Sugar phosphates, nucleotides and organic acids in human left ventricular myocardium from non-diseased donor hearts

Left ventricular muscle from healthy human donor hearts was collected during surgery and frozen immediately. Polar metabolites were measured with a targeted LC-MS/MS assay on an amide column. The assay covers glycolytic intermediates, nucleotides, coenzyme A esters and various organic acids.

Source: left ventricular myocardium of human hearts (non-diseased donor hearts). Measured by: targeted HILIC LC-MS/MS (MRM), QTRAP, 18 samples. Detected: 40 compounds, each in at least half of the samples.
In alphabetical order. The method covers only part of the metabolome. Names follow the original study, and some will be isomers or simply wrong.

- 2-Hydroxy-2-methylbutyric acid
- 2-Hydroxyglutaric acid
- 3-Methyl-2-oxobutyric acid
- 3-Ureidopropionic acid
- 4-Aminobenzoic acid
- Acetyl-CoA
- ADP
- ATP
- Biotin
- Cholesterol sulfate
- Citraconic acid
- Deoxycholic acid
- Erythrose 4-phosphate
- Fructose 1,6-bisphosphate
- Fructose 6-phosphate
- Glucose	detected in 16 of 18
- Glucose 6-phosphate
- Glyceraldehyde	detected in 17 of 18
- Guanidoacetic acid	detected in 16 of 18
- Homocysteic acid	detected in 12 of 18
- Hydroxyisocaproic acid
- Inosine
- Kynurenine
- Lactic acid
- Malonic acid
- Malonyl-CoA
- Mevalonic acid
- N-Acetylalanine
- N-Carbamoylaspartic acid
- Nicotinamide	detected in 11 of 18
- Oxaloacetic acid
- Phenyllactic acid	detected in 14 of 18
- Pyroglutamic acid
- S-Adenosylhomocysteine
- Succinic acid
- Taurodeoxycholic acid
- Thymidine
- UDP
- Uracil	detected in 15 of 18
- Xanthurenic acid	detected in 16 of 18

The panel spans glycolysis (glucose 6-phosphate, fructose 1,6-bisphosphate, lactate), energy nucleotides (ATP, ADP) and fatty acid metabolism (acetyl-CoA, malonyl-CoA). Labile compounds such as acetyl-CoA and oxaloacetate are sensitive to handling time. Bile acids such as deoxycholic acid are products of gut bacteria and reach the heart through the blood.